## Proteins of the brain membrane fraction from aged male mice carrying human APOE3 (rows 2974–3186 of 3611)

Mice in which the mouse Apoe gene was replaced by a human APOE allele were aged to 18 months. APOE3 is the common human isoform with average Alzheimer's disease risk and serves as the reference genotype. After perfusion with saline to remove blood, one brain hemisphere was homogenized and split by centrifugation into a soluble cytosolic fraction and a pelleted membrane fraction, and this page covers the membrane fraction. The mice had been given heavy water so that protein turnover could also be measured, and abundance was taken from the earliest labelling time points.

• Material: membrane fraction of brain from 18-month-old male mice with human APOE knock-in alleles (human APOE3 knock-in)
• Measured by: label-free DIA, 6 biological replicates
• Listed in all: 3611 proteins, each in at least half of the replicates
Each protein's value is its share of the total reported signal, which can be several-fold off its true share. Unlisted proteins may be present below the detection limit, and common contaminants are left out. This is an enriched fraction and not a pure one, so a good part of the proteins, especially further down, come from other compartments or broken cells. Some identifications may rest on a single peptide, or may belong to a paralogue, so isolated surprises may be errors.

2974. Mpi – Mannose-6-phosphate isomerase [20 ppm]
2975. Mrps22 – Small ribosomal subunit protein mS22 [20 ppm, found in 3 of 6]
2976. Rpl34 – Large ribosomal subunit protein eL34 [20 ppm, found in 3 of 6]
2977. Msi2 – RNA-binding protein Musashi homolog 2 [20 ppm, found in 3 of 6]
2978. Nudcd3 – NudC domain-containing protein 3 [20 ppm, found in 3 of 6]
2979. Nmt1 – Glycylpeptide N-tetradecanoyltransferase 1 [20 ppm]
2980. Gclm – Glutamate--cysteine ligase regulatory subunit [20 ppm]
2981. Sorbs3 – Vinexin [20 ppm]
2982. Gmpr – GMP reductase 1 [20 ppm]
2983. Prpf4 – U4/U6 small nuclear ribonucleoprotein Prp4 [20 ppm, found in 3 of 6]
2984. Jagn1 – Protein jagunal homolog 1 [20 ppm]
2985. Hdac1 – Histone deacetylase 1 [20 ppm, found in 3 of 6]
2986. Ppp2r2c – Serine/threonine-protein phosphatase 2A 55 kDa regulatory subunit B gamma isoform [20 ppm]
2987. Lamb1 – Laminin subunit beta-1 [20 ppm, found in 3 of 6]
2988. Gpc6 – Glypican-6 [20 ppm, found in 3 of 6]
2989. Mcee – Methylmalonyl-CoA epimerase, mitochondrial [20 ppm]
2990. Gclc – Glutamate--cysteine ligase catalytic subunit [20 ppm]
2991. Abca5 – Cholesterol transporter ABCA5 [20 ppm, found in 3 of 6]
2992. Prkra – Interferon-inducible double-stranded RNA-dependent protein kinase activator A [20 ppm]
2993. Dhx30 – ATP-dependent RNA helicase DHX30 [20 ppm]
2994. Rrp1 – Ribosomal RNA processing protein 1 homolog A [20 ppm, found in 3 of 6]
2995. Luzp1 – Leucine zipper protein 1 [20 ppm, found in 3 of 6]
2996. Hnrnpul1 – Heterogeneous nuclear ribonucleoprotein U-like protein 1 [20 ppm, found in 5 of 6]
2997. B3gat3 – Galactosylgalactosylxylosylprotein 3-beta-glucuronosyltransferase 3 [20 ppm]
2998. Wwox – WW domain-containing oxidoreductase [20 ppm]
2999. Ankib1 – Ankyrin repeat and IBR domain-containing protein 1 [19 ppm, found in 3 of 6]
3000. Matk – Megakaryocyte-associated tyrosine-protein kinase [19 ppm, found in 4 of 6]
3001. Cox15 – Heme A synthase COX15 [19 ppm, found in 3 of 6]
3002. Selenbp1 – Methanethiol oxidase [19 ppm, found in 3 of 6]
3003. Ddx3y – ATP-dependent RNA helicase DDX3Y [19 ppm]
3004. Mocs3 – Adenylyltransferase and sulfurtransferase MOCS3 [19 ppm, found in 3 of 6]
3005. Ubl3 – Ubiquitin-like protein 3 [19 ppm, found in 3 of 6]
3006. Gipc1 – PDZ domain-containing protein GIPC1 [19 ppm, found in 3 of 6]
3007. Mdga2 – MAM domain-containing glycosylphosphatidylinositol anchor protein 2 [19 ppm]
3008. Mrps28 – Small ribosomal subunit protein bS1m [19 ppm]
3009. Srrt – Serrate RNA effector molecule homolog [19 ppm, found in 3 of 6]
3010. Ppm1e – Protein phosphatase 1E [19 ppm]
3011. RtcA – RNA 3'-terminal phosphate cyclase [19 ppm]
3012. Tmem9b – Transmembrane protein 9B [19 ppm]
3013. Camlg – Guided entry of tail-anchored proteins factor CAMLG [19 ppm, found in 3 of 6]
3014. Prpsap1 – Phosphoribosyl pyrophosphate synthase-associated protein 1 [19 ppm, found in 3 of 6]
3015. Ptpn5 – Tyrosine-protein phosphatase non-receptor type 5 [19 ppm]
3016. Shisa9 – Protein shisa-9 [19 ppm]
3017. Fdps – Farnesyl pyrophosphate synthase [19 ppm]
3018. Lamtor2 – Ragulator complex protein LAMTOR2 [19 ppm]
3019. Tia1 – Cytotoxic granule associated RNA binding protein TIA1 [19 ppm, found in 3 of 6]
3020. Tnpo3 – Transportin-3 [19 ppm]
3021. Kcnq3 – Potassium voltage-gated channel subfamily KQT member 3 [19 ppm, found in 5 of 6]
3022. Sco2 – Protein SCO2 homolog, mitochondrial [19 ppm]
3023. Pde8a – High affinity cAMP-specific and IBMX-insensitive 3',5'-cyclic phosphodiesterase 8A [19 ppm, found in 3 of 6]
3024. Acap2 – Arf-GAP with coiled-coil, ANK repeat and PH domain-containing protein 2 [19 ppm, found in 3 of 6]
3025. Cds1 – Phosphatidate cytidylyltransferase 1 [19 ppm, found in 3 of 6]
3026. Gjc2 – Gap junction gamma-2 protein [19 ppm]
3027. Mrpl49 – Large ribosomal subunit protein mL49 [19 ppm]
3028. Coq5 – 2-methoxy-6-polyprenyl-1,4-benzoquinol methylase, mitochondrial [19 ppm]
3029. Cacnb1 – Voltage-dependent L-type calcium channel subunit beta-1 [19 ppm]
3030. Syt17 – Synaptotagmin-17 [19 ppm]
3031. Tpr – Nucleoprotein TPR [18 ppm, found in 3 of 6]
3032. Eea1 – Early endosome antigen 1 [18 ppm]
3033. Fgf1 – Fibroblast growth factor 1 [18 ppm]
3034. Aip – AH receptor-interacting protein [18 ppm, found in 3 of 6]
3035. Ano8 – Anoctamin-8 [18 ppm]
3036. Cad – Multifunctional protein CAD [18 ppm, found in 3 of 6]
3037. Mark4 – MAP/microtubule affinity-regulating kinase 4 [18 ppm]
3038. Lsm3 – U6 snRNA-associated Sm-like protein LSm3 [18 ppm, found in 3 of 6]
3039. Col2a1 – Collagen alpha-1(II) chain [18 ppm, found in 3 of 6]
3040. Rsl1d1 – Ribosomal L1 domain-containing protein 1 [18 ppm]
3041. Uba2 – SUMO-activating enzyme subunit 2 [18 ppm]
3042. Anp32e – Acidic leucine-rich nuclear phosphoprotein 32 family member E [18 ppm, found in 3 of 6]
3043. Dgkh – Diacylglycerol kinase eta [18 ppm]
3044. Zyx – Zyxin [18 ppm]
3045. Igsf9b – Protein turtle homolog B [18 ppm, found in 3 of 6]
3046. Nploc4 – Nuclear protein localization protein 4 homolog [18 ppm]
3047. Tmt1b – Thiol S-methyltransferase TMT1B [18 ppm, found in 3 of 6]
3048. Rdh13 – Retinol dehydrogenase 13 [18 ppm, found in 5 of 6]
3049. Mxra7 – Matrix-remodeling-associated protein 7 [18 ppm]
3050. Lpar1 – Lysophosphatidic acid receptor 1 [18 ppm]
3051. Abhd17b – Alpha/beta hydrolase domain-containing protein 17B [18 ppm, found in 3 of 6]
3052. Wdfy3 – WD repeat and FYVE domain-containing protein 3 [18 ppm]
3053. Brinp1 – BMP/retinoic acid-inducible neural-specific protein 1 [18 ppm, found in 3 of 6]
3054. Rars2 – Probable arginine--tRNA ligase, mitochondrial [18 ppm]
3055. Chchd7 – Coiled-coil-helix-coiled-coil-helix domain-containing protein 7 [18 ppm]
3056. Celf1 – CUGBP Elav-like family member 1 [18 ppm]
3057. Gabra4 – Gamma-aminobutyric acid receptor subunit alpha-4 [18 ppm]
3058. Sf3b5 – Splicing factor 3B subunit 5 [18 ppm]
3059. Sec61b – Protein transport protein Sec61 subunit beta [18 ppm]
3060. Cnbp – CCHC-type zinc finger nucleic acid binding protein [17 ppm]
3061. Uba5 – Ubiquitin-like modifier-activating enzyme 5 [17 ppm]
3062. Gba2 – Non-lysosomal glucosylceramidase [17 ppm]
3063. Plrg1 – Pleiotropic regulator 1 [17 ppm]
3064. Ahdc1 – Transcription factor Gibbin [17 ppm, found in 3 of 6]
3065. Mpdz – Multiple PDZ domain protein [17 ppm]
3066. Wdr77 – Methylosome protein WDR77 [17 ppm]
3067. Mrpl39 – Large ribosomal subunit protein mL39 [17 ppm, found in 3 of 6]
3068. Mrpl24 – Large ribosomal subunit protein uL24m [17 ppm, found in 3 of 6]
3069. Jph3 – Junctophilin-3 [17 ppm]
3070. Clstn1 – Calsyntenin-1 [17 ppm]
3071. Tomm20 – Mitochondrial import receptor subunit TOM20 homolog [17 ppm]
3072. U2af1 – Splicing factor U2AF 35 kDa subunit [17 ppm, found in 4 of 6]
3073. Armc8 – Armadillo repeat-containing protein 8 [17 ppm, found in 3 of 6]
3074. Appl2 – DCC-interacting protein 13-beta [17 ppm]
3075. Spryd7 – SPRY domain-containing protein 7 [17 ppm, found in 3 of 6]
3076. Adcyap1r1 – Pituitary adenylate cyclase-activating polypeptide type I receptor [17 ppm]
3077. Gcat – 2-amino-3-ketobutyrate coenzyme A ligase, mitochondrial [17 ppm]
3078. Ipo11 – Importin-11 [17 ppm, found in 3 of 6]
3079. Pam16 – Mitochondrial import inner membrane translocase subunit TIM16 [17 ppm]
3080. Ralyl – RNA-binding Raly-like protein [17 ppm, found in 3 of 6]
3081. Cars1 – Cysteine--tRNA ligase, cytoplasmic [17 ppm]
3082. Fam98a – Protein FAM98A [17 ppm]
3083. Dpp3 – Dipeptidyl peptidase 3 [17 ppm]
3084. Tmco1 – Calcium load-activated calcium channel [17 ppm, found in 3 of 6]
3085. Mrps21 – Small ribosomal subunit protein bS21m [17 ppm]
3086. Eif3d – Eukaryotic translation initiation factor 3 subunit D [17 ppm, found in 3 of 6]
3087. Apc – Adenomatous polyposis coli protein [17 ppm, found in 3 of 6]
3088. RO60 – RNA-binding protein Ro60 [17 ppm, found in 3 of 6]
3089. Atg9a – Autophagy-related protein 9A [17 ppm]
3090. Znf512 – Zinc finger protein 512 [16 ppm, found in 3 of 6]
3091. Eif4e – Eukaryotic translation initiation factor 4E [16 ppm]
3092. Dmac1 – Distal membrane-arm assembly complex protein 1 [16 ppm]
3093. Tusc3 – Dolichyl-diphosphooligosaccharide--protein glycosyltransferase subunit TUSC3 [16 ppm, found in 3 of 6]
3094. Rps15 – Small ribosomal subunit protein uS19 [16 ppm]
3095. Cldn12 – Claudin-12 [16 ppm, found in 3 of 6]
3096. Sgtb – Small glutamine-rich tetratricopeptide repeat-containing protein beta [16 ppm, found in 3 of 6]
3097. Trir – Telomerase RNA component interacting RNase [16 ppm]
3098. Adgrg1 – Adhesion G-protein coupled receptor G1 [16 ppm, found in 3 of 6]
3099. Mrpl41 – Large ribosomal subunit protein mL41 [16 ppm, found in 3 of 6]
3100. Col6a2 – Collagen alpha-2(VI) chain [16 ppm, found in 3 of 6]
3101. Chid1 – Chitinase domain-containing protein 1 [16 ppm]
3102. Ndufaf1 – Complex I intermediate-associated protein 30, mitochondrial [16 ppm, found in 3 of 6]
3103. Rtn4rl2 – Reticulon-4 receptor-like 2 [16 ppm]
3104. Mtres1 – Mitochondrial transcription rescue factor 1 [16 ppm]
3105. Aplp2 – Amyloid beta precursor like protein 2 [16 ppm]
3106. Pcyt2 – Ethanolamine-phosphate cytidylyltransferase [16 ppm, found in 5 of 6]
3107. Slc35f1 – Solute carrier family 35 member F1 [16 ppm]
3108. Kcnj4 – Inward rectifier potassium channel 4 [16 ppm, found in 3 of 6]
3109. Ppm1f – Protein phosphatase 1F [16 ppm]
3110. Cacybp – Calcyclin-binding protein [16 ppm, found in 3 of 6]
3111. Rbfox3 – RNA binding protein fox-1 homolog 3 [16 ppm]
3112. Uba6 – Ubiquitin-like modifier-activating enzyme 6 [16 ppm]
3113. Elp1 – Elongator complex protein 1 [16 ppm, found in 3 of 6]
3114. Ahsg – Alpha-2-HS-glycoprotein [16 ppm, found in 5 of 6]
3115. Srpra – Signal recognition particle receptor subunit alpha [16 ppm]
3116. Cars2 – Probable cysteine--tRNA ligase, mitochondrial [16 ppm]
3117. Prune2 – Protein prune homolog 2 [16 ppm]
3118. Ksr1 – Kinase suppressor of Ras 1 [16 ppm, found in 3 of 6]
3119. Ntng1 – Netrin-G1 [16 ppm, found in 3 of 6]
3120. Snw1 – SNW domain-containing protein 1 [16 ppm]
3121. Mydgf – Myeloid-derived growth factor [16 ppm, found in 3 of 6]
3122. Pcsk2 – Neuroendocrine convertase 2 [15 ppm]
3123. Coq8a – Atypical kinase COQ8A, mitochondrial [15 ppm, found in 3 of 6]
3124. Mast3 – Microtubule-associated serine/threonine-protein kinase 3 [15 ppm]
3125. Nutf2 – Nuclear transport factor 2 [15 ppm]
3126. Prkaa1 – 5'-AMP-activated protein kinase catalytic subunit alpha-1 [15 ppm, found in 3 of 6]
3127. Cnot1 – CCR4-NOT transcription complex subunit 1 [15 ppm, found in 3 of 6]
3128. Ppih – Peptidyl-prolyl cis-trans isomerase H [15 ppm, found in 3 of 6]
3129. Arfgap3 – ADP-ribosylation factor GTPase-activating protein 3 [15 ppm]
3130. Mrpl21 – Large ribosomal subunit protein bL21m [15 ppm, found in 3 of 6]
3131. Bag3 – BAG family molecular chaperone regulator 3 [15 ppm]
3132. Ubxn1 – UBX domain-containing protein 1 [15 ppm, found in 3 of 6]
3133. Dmwd – Dystrophia myotonica WD repeat-containing protein [15 ppm, found in 3 of 6]
3134. Hexa – Beta-hexosaminidase subunit alpha [15 ppm, found in 3 of 6]
3135. Scrib – Protein scribble homolog [15 ppm, found in 3 of 6]
3136. U2surp – U2 snRNP-associated SURP motif-containing protein [15 ppm]
3137. Slc29a2 – Equilibrative nucleoside transporter 2 [15 ppm]
3138. Prex1 – Phosphatidylinositol 3,4,5-trisphosphate-dependent Rac exchanger 1 protein [15 ppm, found in 3 of 6]
3139. Aimp2 – Aminoacyl tRNA synthase complex-interacting multifunctional protein 2 [15 ppm]
3140. Isoc1 – Isochorismatase domain-containing protein 1 [15 ppm]
3141. Vbp1 – Prefoldin subunit 3 [15 ppm]
3142. Phkb – Phosphorylase b kinase regulatory subunit beta [15 ppm]
3143. Ccdc90b – Coiled-coil domain-containing protein 90B, mitochondrial [15 ppm, found in 5 of 6]
3144. Pigk – GPI-anchor transamidase [15 ppm, found in 3 of 6]
3145. Icmt – Protein-S-isoprenylcysteine O-methyltransferase [15 ppm]
3146. Acp6 – Lysophosphatidic acid phosphatase type 6 [15 ppm]
3147. Itga6 – Integrin alpha-6 [15 ppm, found in 3 of 6]
3148. Lrrn3 – Leucine-rich repeat neuronal protein 3 [15 ppm, found in 3 of 6]
3149. Cul2 – Cullin-2 [14 ppm, found in 3 of 6]
3150. Map2k7 – Dual specificity mitogen-activated protein kinase kinase 7 [14 ppm, found in 3 of 6]
3151. Smad4 – Mothers against decapentaplegic homolog 4 [14 ppm]
3152. Kif3a – Kinesin-like protein KIF3A [14 ppm]
3153. Slc7a1 – High affinity cationic amino acid transporter 1 [14 ppm, found in 3 of 6]
3154. Cfap36 – Cilia- and flagella-associated protein 36 [14 ppm, found in 3 of 6]
3155. Fn1 – Fibronectin [14 ppm]
3156. Bax – Apoptosis regulator BAX [14 ppm, found in 3 of 6]
3157. Tsc1 – Hamartin [14 ppm]
3158. Vps39 – Vam6/Vps39-like protein [14 ppm]
3159. Mterf2 – Transcription termination factor 2, mitochondrial [14 ppm]
3160. Rab22a – Ras-related protein Rab-22A [14 ppm, found in 3 of 6]
3161. Ccar2 – Cell cycle and apoptosis regulator protein 2 [14 ppm, found in 4 of 6]
3162. Tstd3 – Thiosulfate sulfurtransferase/rhodanese-like domain-containing protein 3 [14 ppm]
3163. Plppr2 – Phospholipid phosphatase-related protein type 2 [14 ppm, found in 3 of 6]
3164. Denr – Density-regulated protein [14 ppm]
3165. Rabep1 – Rab GTPase-binding effector protein 1 [14 ppm]
3166. Atp5if1 – ATPase inhibitor, mitochondrial [14 ppm]
3167. Cdh11 – Cadherin-11 [14 ppm]
3168. Chordc1 – Cysteine and histidine-rich domain-containing protein 1 [14 ppm, found in 3 of 6]
3169. Zwint – Outer kinetochore KNL1 complex subunit ZWINT [14 ppm]
3170. Adgre5 – Adhesion G protein-coupled receptor E5 [14 ppm, found in 3 of 6]
3171. Mtpap – Poly(A) RNA polymerase, mitochondrial [14 ppm]
3172. Vamp7 – Vesicle-associated membrane protein 7 [14 ppm]
3173. Atp13a1 – Endoplasmic reticulum transmembrane helix translocase [14 ppm, found in 3 of 6]
3174. Srrm1 – Serine/arginine repetitive matrix protein 1 [14 ppm, found in 3 of 6]
3175. Mia2 – Melanoma inhibitory activity protein 2 [14 ppm, found in 3 of 6]
3176. Mdp1 – Magnesium-dependent phosphatase 1 [14 ppm, found in 4 of 6]
3177. Wipf2 – WAS/WASL-interacting protein family member 2 [14 ppm, found in 3 of 6]
3178. Poldip3 – Polymerase delta-interacting protein 3 [14 ppm]
3179. Abcf3 – ATP-binding cassette sub-family F member 3 [14 ppm, found in 3 of 6]
3180. Sf3a3 – Splicing factor 3A subunit 3 [14 ppm, found in 3 of 6]
3181. Impdh2 – Inosine-5'-monophosphate dehydrogenase 2 [14 ppm]
3182. Snf8 – Vacuolar-sorting protein SNF8 [14 ppm, found in 3 of 6]
3183. Cc2d1a – Coiled-coil and C2 domain-containing protein 1A [14 ppm, found in 3 of 6]
3184. Ccm2 – Cerebral cavernous malformations protein 2 homolog [14 ppm, found in 3 of 6]
3185. Tmem63c – Osmosensitive cation channel TMEM63C [13 ppm]
3186. Dnah8 – Dynein axonemal heavy chain 8 [13 ppm, found in 3 of 6]